== TOS4 (Protein TOS4) in Saccharomyces cerevisiae ==

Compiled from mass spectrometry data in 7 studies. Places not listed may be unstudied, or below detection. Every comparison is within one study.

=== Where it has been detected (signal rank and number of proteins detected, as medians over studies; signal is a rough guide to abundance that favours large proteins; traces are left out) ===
cultured cells; #2500 of 4000 (4 studies, 2400 to 2700)

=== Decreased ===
Saccharomyces cerevisiae BY4741 rrp6 deletion cells vs Saccharomyces cerevisiae BY4741 wild-type cells | rrp6 deletion vs wild type, both naive | 1.7× (n=4)
Saccharomyces cerevisiae BY4741 cells | 2 h glycerol at 37°C vs glucose, wild type | 1.5× (n=4)

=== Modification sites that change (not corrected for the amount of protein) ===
S77 phosphorylation (Q06266): Saccharomyces cerevisiae cells grown in synthetic dextrose complete medium | rapamycin for 1 h vs untreated, in npr1 deletion cells | 1.6× lower (n=3)
S78 phosphorylation (Q06266): Saccharomyces cerevisiae cells grown in synthetic dextrose complete medium | rim15 deletion vs wild type, both treated with rapamycin for 1 h | 2.3× lower (n=3)
S78 phosphorylation (Q06266): Saccharomyces cerevisiae wild-type cells grown in synthetic dextrose complete medium | nitrogen starvation vs exponential growth, wild type | 1.5× lower (n=6)
S8 phosphorylation (Q06266): Saccharomyces cerevisiae cells grown in synthetic dextrose complete medium | rapamycin for 1 h vs untreated, in npr1 deletion cells | 1.7× lower (n=3)
S8 phosphorylation (Q06266): Saccharomyces cerevisiae wild-type cells grown in synthetic dextrose complete medium | nitrogen starvation vs exponential growth, wild type | 1.6× lower (n=6)